# Proteome of mouse MLL-AF9 leukaemia cells after short WNK1 kinase inhibition

Mouse acute myeloid leukaemia cells driven by the MLL-AF9 fusion oncogene were treated for 3 h with 30 µM Compound 12, a small-molecule inhibitor of the WNK1 kinase, or with DMSO. WNK1 phosphorylates and activates OXSR1 and STK39, and the study proposes that this pathway sustains amino acid uptake and thereby mTORC1 signalling, which controls protein synthesis and suppresses autophagy.

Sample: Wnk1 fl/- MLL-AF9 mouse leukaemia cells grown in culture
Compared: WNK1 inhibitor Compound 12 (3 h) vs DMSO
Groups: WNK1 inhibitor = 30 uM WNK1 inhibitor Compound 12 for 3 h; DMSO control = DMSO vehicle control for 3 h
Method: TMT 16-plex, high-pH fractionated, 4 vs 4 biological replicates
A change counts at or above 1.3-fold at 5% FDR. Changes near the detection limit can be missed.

Of 5137 proteins compared, 5 were higher and 6 lower in “WNK1 inhibitor” than in “DMSO control”.

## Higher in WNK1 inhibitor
Rplp1 (Large ribosomal subunit protein P1): 1.7x, 4/4 agree; Eif4ebp1 (Eukaryotic translation initiation factor 4E-binding protein 1): 1.6x, 4/4 agree; Ucp2 (Dicarboxylate carrier UCP2): 1.4x, 4/4 agree; Ostf1 (Osteoclast-stimulating factor 1): 1.4x, 4/4 agree; Naa40 (N-alpha-acetyltransferase 40): 1.3x, 4/4 agree.

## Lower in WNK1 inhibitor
Sqstm1 (Sequestosome-1): 1.6x, 4/4 agree; Mid1ip1 (Mid1-interacting protein 1): 1.5x, 4/4 agree; Mcl1 (Induced myeloid leukemia cell differentiation protein Mcl-1 homolog): 1.4x, 4/4 agree; Ift57 (Intraflagellar transport protein 57 homolog): 1.4x, 4/4 agree; Tax1bp1 (Tax1-binding protein 1 homolog): 1.4x, 4/4 agree; Nbr1 (Next to BRCA1 gene 1 protein): 1.3x, 4/4 agree.

The autophagy cargo receptors p62 (Sqstm1), NBR1 and TAX1BP1 fall together, a pattern expected when autophagy is switched on after mTORC1 activity drops. The short-lived anti-apoptotic protein MCL1 also falls. 4E-BP1 is an mTORC1 substrate, so its apparent rise may partly reflect loss of phosphorylation, which frees the unmodified peptides that are counted, rather than more protein; at this high dose, off-target effects of the inhibitor cannot be excluded.